Chlorocebus sabaeus ATP6V1C1 V-type proton ATPase subunit C

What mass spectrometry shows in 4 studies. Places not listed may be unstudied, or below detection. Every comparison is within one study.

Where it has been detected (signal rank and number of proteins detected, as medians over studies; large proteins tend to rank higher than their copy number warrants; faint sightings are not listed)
* Vero E6 cells	no. 930 of 5100 (2 studies, 820 to 1000)
* Vero E6 cells (Chlorocebus sabaeus with Severe acute respiratory syndrome coronavirus 2)	no. 980 of 4400 (3 studies, 860 to 1300)
* COS-7 cells	no. 1400 of 7900 (1 study)